Title: VITISV_037833 (Carbonic anhydrase) in Vitis vinifera [A5BQL5]

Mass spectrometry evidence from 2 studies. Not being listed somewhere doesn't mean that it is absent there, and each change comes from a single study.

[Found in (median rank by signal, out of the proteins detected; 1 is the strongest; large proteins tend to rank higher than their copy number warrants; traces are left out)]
- young leaf (Vitis vinifera with Grapevine red blotch virus) — rank 70 of 2400 (1 study)
- young leaf — rank 77 of 2400 (1 study)
- berry skin (Vitis vinifera with Vitis labrusca) — rank 250 of 820 (1 study)
- leaf (Vitis vinifera with Grapevine red blotch virus) — rank 540 of 3000 (1 study)
- leaf — rank 790 of 2900 (1 study)
- berry skin — rank 550 of 940 (1 study)